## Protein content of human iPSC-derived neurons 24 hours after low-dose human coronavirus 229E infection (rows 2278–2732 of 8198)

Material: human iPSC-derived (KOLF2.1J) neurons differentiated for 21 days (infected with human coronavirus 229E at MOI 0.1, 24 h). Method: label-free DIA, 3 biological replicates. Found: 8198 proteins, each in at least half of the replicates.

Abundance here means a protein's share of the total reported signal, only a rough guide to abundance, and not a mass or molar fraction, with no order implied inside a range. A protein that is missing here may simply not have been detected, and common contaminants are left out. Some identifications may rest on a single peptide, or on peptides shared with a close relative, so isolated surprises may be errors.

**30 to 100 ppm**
- AAGAB
- ABCB7
- ABCF1
- ACAA1
- ACADSB
- ACO1
- ADAM10
- ADAP1
- ADGRG2
- ADGRL2
- AGRN
- ALG1
- ALG9
- ANK3
- ANKS1A
- ANXA7
- AP3S2
- APBA1/APBA2
- ARFGAP1
- ARHGEF12
- ARMCX2
- ARMT1
- ARRB2
- ARSB
- ARVCF
- ASAP1
- ASIC1
- ASPSCR1
- ATG7
- ATP5F1D
- ATPAF1
- ATXN3
- ATXN7L3B
- B3GAT2/B3GAT3
- BCAR1
- BCKDHA
- BCKDHB
- BCL2L13
- BPNT2
- C11orf54
- C2CD4C
- CAMSAP1
- CAMSAP2
- CAMSAP3
- CARMIL2
- CBARP
- CCAR1
- CCDC39
- CCDC47
- CCNY
- CCZ1B/CCZ1
- CD151
- CD59
- CD81
- CDC42EP4
- CELF4
- CERS6
- CHLSN
- CHMP1B
- CHMP3
- CHMP7
- CHTOP
- CLGN
- CLINT1
- CLPB
- CLPP
- CLVS2
- CMIP
- CNTNAP2
- CNTNAP5
- COA7
- COX20
- COX5A
- COX7A2L
- CRBN
- CSRP1
- CTIF
- CTSC
- CTSL
- DAB2IP
- DAPK1
- DBT
- DDX21
- DDX23
- DDX46
- DIS3
- DNAJB5
- DNAJC13
- DNPH1
- DOCK3
- DRG1
- DST
- DYRK1A/DYRK1B
- EEFSEC
- EFHD2
- EIF2A
- EIF2B2
- EIF4E2
- ELP1
- EMD
- ENO3
- EPS15L1
- ERAP1
- ERI3
- EVL
- EXOC1
- EXOC6B
- EXOC8
- FAAH
- FAHD2A/FAHD2B
- FAM117B
- FBXO22
- FBXO44
- FECH
- FERMT2/FERMT1
- FN3KRP
- FNTB
- FRY
- G6PC3
- GABRA3
- GALE
- GALK1
- GALNT2
- GBA1
- GBE1
- GET1
- GFOD1
- GFPT1
- GGA3
- GLMN
- GLUL
- GOLGA2
- GORASP2
- GPC6
- GRM2
- GRPEL1
- GRSF1
- GTF2F1
- GYS1
- HABP4
- HBS1L
- HERC4
- HEXA
- HIBADH
- HID1
- HINT2
- HIP1R
- HSD17B7
- HSPBP1
- HTATSF1
- HTRA3/HTRA2
- HTT
- IAH1
- IDH3G
- IER3IP1
- IFIT5
- IGFBPL1
- IMPDH1
- ITGA7
- ITGA9
- JAGN1
- JPT1
- KATNB1
- KCNQ2
- KIAA0513
- KIF16B
- KLC4
- KPNA1
- KRT8
- KSR2/KSR1
- LAS1L
- LCLAT1
- LDAH
- LDB1
- LIG3
- LIN7A
- LMAN2L
- LRPAP1
- LRRC8A
- LRRFIP1
- LRRFIP2
- LSM7
- LYRM7
- LYSMD1/LYSMD2
- MAP4K5
- MAPK15
- MAT2B
- MCAM
- MCCC2
- MCU
- ME3
- MEST
- MFSD10
- MPP3
- MRPL13
- MRPL15
- MRPL34
- MRPL38
- MRPL4
- MRPL44
- MRPL45
- MRPL46
- MRPL9
- MRPS14
- MRPS16
- MRPS18B
- MRPS2
- MRPS23
- MRPS25
- MRPS27
- MRPS33
- MRPS7
- MRRF
- MRTO4
- MSH6
- MT-ND5
- MTAP
- MTHFD2
- MTMR1
- MTMR7
- MVB12B
- NAA10
- NACAD
- NAT10
- NDUFA6
- NDUFAB1
- NDUFAF4
- NDUFC2
- NECAB2
- NECTIN2
- NF1
- NKIRAS2
- NLGN4X/NLGN4Y
- NQO2
- NRCAM
- NT5C
- NUDT16
- NUDT2
- NUDT4B/NUDT4
- NUP155
- NUP160
- NUP205
- NXF1
- OCIAD1
- OCRL
- OLFM1
- OXA1L
- PALLD
- PALM
- PANX1
- PC
- PCDHA3/PCDHA7/PCDHA6/…
- PCDHB3/PCDHB2
- PCDHGB6
- PCK2
- PCNA
- PCSK1
- PDE10A
- PDHX
- PDK1
- PDPK1
- PDPR
- PDXDC2P/PDXDC1
- PFDN1
- PFDN2
- PGAM2
- PGAP1
- PGM3
- PICK1
- PIGU
- PIP4K2A
- PIP4P2
- PITPNB
- PITPNM1
- PITRM1
- PLCD1
- PLCL2
- PLEKHA5
- PLEKHD1
- PLGRKT
- PLXNA3
- PLXNB1
- PNPLA8
- PPFIA2
- PPIF
- PPIG
- PPM1F
- PPP1R1A
- PPP4R1
- PPP6C
- PPP6R3
- PRCP
- PRKAB1
- PRKAR1A
- PRMT2
- PRPSAP1
- PRTFDC1
- PSD2
- PSMD10
- PTCD3
- PTK2
- PTPN23
- PTS
- PWP1
- PYCR2
- QTRT1
- R3HCC1
- RAB4B
- RALGAPA1
- RAP1GAP
- RAP1GAP2
- RAP2B
- RAPGEF1
- RAPGEF3/RAPGEF4
- RBM12B
- RBM17
- RECQL
- REPS1
- RFK
- RIMS2
- RMC1
- RMDN1
- RMDN3
- RMND1
- RNF214
- RP2
- RPA2
- RPL37AP8/RPL37A
- RPLP2
- RPRD1A
- RPRD1B
- RPS6KB1
- RRAGC
- RRM1
- RTL8B/RTL8A/RTL8C
- SACS
- SAMD14
- SARS2
- SCAMP4
- SCN4A/SCN1A/SCN8A/…
- SCRIB
- SCRN3
- SCYL1
- SCYL2
- SDF2
- SEC13
- SEC23IP
- SEC24B
- SELENOT
- SEMA3C
- SEPTIN8
- SERPINB7
- SH2B2
- SHPK
- SHPRH
- SLC12A5
- SLC29A1
- SLC38A1
- SLC44A2
- SLC5A7
- SLC7A6
- SLC8A1
- SLC8A2
- SLC9A6
- SMAD4
- SMARCD1
- SNRNP27
- SNRPB2
- SNX9
- SON
- SORCS2
- SORT1
- SPOCK2
- SRGAP1/SRGAP2B
- SRP19
- SRPRB
- STK24/STK26
- STK32C
- STRN
- SULF2
- SUPV3L1
- SURF1
- SVOP
- SYN2
- SYN3
- TACO1
- TAF15
- TBC1D13
- TBC1D17
- TBC1D9B
- TBCE
- TBCEL
- TBRG4
- TCP11L1
- TDRKH
- TECTA
- THEM6
- THUMPD1
- TIA1
- TJP1
- TKFC
- TLE3/TLE2/TLE1/…
- TMCO1
- TMEFF2
- TMEM132E
- TMLHE
- TMX2
- TMX3
- TOM1
- TOM1L2
- TOMM40L
- TP53I3
- TPR
- TRAPPC2B/TRAPPC2
- TRAPPC2L
- TRAPPC5
- TRIM36
- TRMT112
- TSC2
- TSPAN31/TSPAN13
- TTC9
- TTYH3
- U2SURP
- UBE2G1
- UBE2L6
- UBE4B
- UBP1
- UBXN6
- UCHL3
- UNC13B
- UNC5C
- UPF2
- UQCC1
- USP12
- USP47
- VAV3
- VGF
- VKORC1
- VMA21
- VPS13A
- VPS13C
- VPS33B
- VPS53
- WASF3
- WASHC4
- WASHC5
- WASL
- WDR44
- XRCC1
- XRN2
- YLPM1
- ZC3H15
- ZFR
- ZFYVE1
- ZNF638